## PDIA3, Protein disulfide-isomerase in Chlorocebus sabaeus

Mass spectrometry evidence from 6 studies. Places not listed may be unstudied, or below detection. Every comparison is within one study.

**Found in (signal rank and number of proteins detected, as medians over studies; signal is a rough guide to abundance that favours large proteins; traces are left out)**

COS-7 cells  no. 130 of 7900 (1 study)
Vero E6 cells  no. 140 of 5100 (2 studies, 76 to 190)
Vero E6 cells (Chlorocebus sabaeus with Severe acute respiratory syndrome coronavirus 2)  no. 93 of 1600 (5 studies, 36 to 220)